# DnaJ protein P58IPK homolog (P58IPK), Arabidopsis thaliana

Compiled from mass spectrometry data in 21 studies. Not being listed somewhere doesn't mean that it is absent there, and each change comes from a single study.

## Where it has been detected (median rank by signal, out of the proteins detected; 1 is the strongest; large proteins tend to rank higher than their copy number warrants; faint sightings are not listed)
• mature pollen  #1500 of 3700 (1 study)
• seedling  #2200 of 5400 (8 studies, middle half 1800 to 3100)
• root  #2600 of 6600 (5 studies, 1700 to 4800)
• seed  #3000 of 7800 (1 study)
• whole plant  #3100 of 6500 (3 studies, 2000 to 4100)

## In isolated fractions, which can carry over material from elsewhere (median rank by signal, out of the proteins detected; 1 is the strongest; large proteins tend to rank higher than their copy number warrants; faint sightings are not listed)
• seed, monosomes  #1500 of 5900 (1 study)
• seed, polysomes  #1700 of 6400 (1 study)

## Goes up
• pNHP1 line vs wild type — leaves of 28-day-old Arabidopsis thaliana plants — 5.5× (n=3)
• pNHP2 line vs wild type — leaves of 28-day-old Arabidopsis thaliana plants — 5.9× (n=3)
• 150 mM NaCl for 2 days vs untreated, in Col-0 — seedlings of Arabidopsis thaliana Col-0 — 2.1× (n=3)
• nitrogen starvation vs control with nitrogen, in atg5 knockout — Arabidopsis thaliana plants — 1.8× (n=4)

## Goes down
• imbibed (48 h) vs after-ripened seeds, monosomal fraction — seeds of Arabidopsis thaliana accession Cvi-0 — 2.5× (n=3)